CHLRE_07g344950v5 (Chlorophyll a-b binding protein, chloroplastic), Chlamydomonas reinhardtii

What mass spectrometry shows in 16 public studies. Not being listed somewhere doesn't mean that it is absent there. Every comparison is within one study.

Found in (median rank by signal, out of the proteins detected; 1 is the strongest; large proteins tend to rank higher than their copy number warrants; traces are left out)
  cultured cells [#110 of 2600 (12 studies, middle half 47 to 140)]

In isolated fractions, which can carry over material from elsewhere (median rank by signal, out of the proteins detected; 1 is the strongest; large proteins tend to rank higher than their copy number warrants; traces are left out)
  cultured cells, thylakoids [#39 of 2200 (1 study)]
  cultured cells, thylakoid membranes [#31 of 1300 (1 study)]
  cultured cells, membranes [#140 of 1800 (1 study)]

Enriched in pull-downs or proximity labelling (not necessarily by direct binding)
  anti-HA pull-downs of plastid ribosomes (uL5c-HA) from Chlamydomonas reinhardtii CC-1690 cells vs anti-HA pull-downs from Chlamydomonas reinhardtii CC-1690 cells without HA-tagged protein | uL5c-HA pull-down vs untagged control, both after 15 min at 40 °C | 7.2-fold (n=3)